# PP_5160 (DUF2059 domain-containing protein) in Pseudomonas putida

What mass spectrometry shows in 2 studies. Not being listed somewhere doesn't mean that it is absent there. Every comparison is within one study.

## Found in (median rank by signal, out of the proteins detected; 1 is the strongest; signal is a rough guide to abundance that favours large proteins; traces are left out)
- cultured cells | rank 1500 of 2700 (2 studies, 640 to 2400)

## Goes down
- CRISPRi of PP_0812, PP_1769 vs control strain [Pseudomonas putida KT2440 isoprenol-producing CRISPRi strains]: 5.2-fold (n=3)
- CRISPRi of PP_0812, PP_4189 vs control strain [Pseudomonas putida KT2440 isoprenol-producing CRISPRi strains]: 2-fold (n=3)
- CRISPRi of PP_0813, PP_0814, PP_1769 vs control strain [Pseudomonas putida KT2440 isoprenol-producing CRISPRi strains]: 4.3-fold (n=3)
- 50 uM PQQ vs DMSO, start-phase culture [Pseudomonas putida KT2440 cells]: 1.9-fold (n=4)